**Sus scrofa NASP – Nuclear autoantigenic sperm protein**

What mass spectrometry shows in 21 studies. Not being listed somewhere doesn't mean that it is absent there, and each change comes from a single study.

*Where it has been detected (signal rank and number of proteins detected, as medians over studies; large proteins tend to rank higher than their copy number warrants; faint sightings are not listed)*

endometrium [no. 110 of 5100 (1 study)]
pancreatic ductal organoids [no. 330 of 8300 (1 study)]
anterior pituitary cells [no. 450 of 6400 (1 study)]
peripheral blood mononuclear cells [no. 330 of 2800 (1 study)]
IPEC-J2 cells [no. 380 of 2000 (1 study)]
IPEC-J2 cells (Sus scrofa with Salmonella enterica) [no. 390 of 2100 (1 study)]
airway leukocytes [no. 540 of 2400 (1 study)]
distal colon [no. 620 of 3200 (1 study)]
cecum [no. 730 of 3500 (1 study)]
granulosa cells [no. 810 of 3700 (2 studies, 500 to 1100)]
pancreas [no. 1400 of 6500 (2 studies, 1300 to 1400)]
duodenum [no. 1000 of 3500 (1 study)]
liver [no. 1300 of 5600 (1 study)]
jejunum (Sus scrofa domesticus with Porcine epidemic diarrhea virus) [no. 630 of 1300 (1 study)]
left atrium [no. 1300 of 5200 (1 study)]
right ventricle [no. 1400 of 5000 (1 study)]
longissimus dorsi muscle [no. 1400 of 5100 (1 study)]
right atrium [no. 1500 of 5200 (1 study)]
left ventricle [no. 1500 of 5000 (1 study)]
lung [no. 1400 of 4200 (2 studies, 840 to 2100)]
jejunum [no. 840 of 1300 (1 study)]
heart left ventricle [no. 1600 of 3500 (1 study)]
lung lower lobe [no. 1600 of 3200 (1 study)]
lung [no. 2000 of 4600 (1 study)]
lung upper lobe [no. 1700 of 2900 (1 study)]
ileum [no. 1800 of 3300 (1 study)]
proximal colon [no. 2000 of 3500 (1 study)]
jejunum [no. 2200 of 3500 (1 study)]
pituitary gland [no. 4000 of 6400 (1 study)]

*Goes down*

backfat of Ningxiang barrow pigs | 240 days vs 60 days of age | 1.4x (n=3)
longissimus dorsi muscle of large-body Lijiang pigs | 6 months vs 0 months old, large-body Lijiang pigs | 3.3x (n=3)
longissimus dorsi muscle of small-body Lijiang pigs | 6 months vs 0 months old, small-body Lijiang pigs | 3.4x (n=3)